# PPD6 – PsbP domain-containing protein 6, chloroplastic, Arabidopsis thaliana

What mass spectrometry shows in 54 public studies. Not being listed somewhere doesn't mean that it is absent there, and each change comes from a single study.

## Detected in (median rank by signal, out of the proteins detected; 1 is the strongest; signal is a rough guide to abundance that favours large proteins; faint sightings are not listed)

whole plant — rank 640 of 4600 (5 studies, 480 to 2500)
rosette — rank 620 of 3800 (3 studies, 470 to 1600)
leaf — rank 590 of 2600 (14 studies, middle half 490 to 730)
seedling (Arabidopsis thaliana with Actinacidiphila cocklensis) — rank 570 of 2400 (1 study)
shoot — rank 890 of 4100 (6 studies, 340 to 2700)
seedling — rank 1200 of 4100 (18 studies, middle half 640 to 1500)
leaf epidermis — rank 1300 of 3700 (1 study)
seedling (Arabidopsis thaliana with Actinacidiphila bryophytorum) — rank 1000 of 2400 (1 study)
seed — rank 2400 of 7800 (1 study)
leaf epidermis (Arabidopsis thaliana with Fusarium graminearum) — rank 1700 of 3600 (1 study)

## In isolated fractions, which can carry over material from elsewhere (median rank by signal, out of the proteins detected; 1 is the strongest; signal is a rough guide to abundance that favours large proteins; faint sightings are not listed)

shoot, thylakoids — rank 160 of 2600 (1 study)
leaf, thylakoid membranes — rank 230 of 1100 (3 studies, 200 to 430)
leaf, chloroplasts — rank 330 of 1400 (1 study)
chloroplasts — rank 770 of 3700 (1 study)
seed, polysomes — rank 1800 of 6400 (1 study)

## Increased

24 h white light vs 0 h (etiolated), in whole seedlings of Arabidopsis thaliana Col-0 grown 3 days in the dark: 3.7x (n=3)
48 h white light vs 0 h (etiolated), in whole seedlings of Arabidopsis thaliana Col-0 grown 3 days in the dark: 5.1x (n=3)
72 h white light vs 0 h (etiolated), in whole seedlings of Arabidopsis thaliana Col-0 grown 3 days in the dark: 6.2x (n=3)
96 h white light vs 0 h (etiolated), in whole seedlings of Arabidopsis thaliana Col-0 grown 3 days in the dark: 5.5x (n=3)

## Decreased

imbibed (48 h) vs after-ripened seeds, monosomal fraction, in seeds of Arabidopsis thaliana accession Col-0: 2.7x (n=3)
gun1-101 clpc1 double mutant (20 days) vs wild type (11 days), in seedlings of Arabidopsis thaliana Col-0: 1.7x (n=3)
flg22 (16 h) vs untreated, in 10-day-old Arabidopsis thaliana Col-0 seedlings grown in liquid culture: 1.6x (n=4)
150 mM NaCl for 2 days vs untreated, in Col-0, in seedlings of Arabidopsis thaliana Col-0: 2x (n=3)
Actinacidiphila bryophytorum inoculation vs mock inoculation, in Col-0 wild type, in axenic Arabidopsis thaliana seedlings grown in vitro for 24 days: 2.1x (n=3)
lincomycin vs untreated, in gun1-102 mutant, in 6-day-old Arabidopsis thaliana gun1-102 mutant seedlings: quantified only in gun1 control (n=3)
var1-1 mutant vs wild type, under cold stress at 12 °C, in whole Arabidopsis thaliana plants: 12x (n=3)
proUBQ10::sfGFP-MfnG (OMY-producing) vs wild type, in shoots of 14-day-old Arabidopsis thaliana seedlings grown on MS Gelzan plates: 2x (n=3)
carbon starvation vs control with carbon, in Arabidopsis thaliana Col-0 plants: 1.5x (n=4)
carbon starvation vs control with carbon, in atg5 knockout, in Arabidopsis thaliana plants: 1.6x (n=4)
carbon starvation vs control with carbon, in atg8 nine-gene mutant, in Arabidopsis thaliana plants: 2.1x (n=4)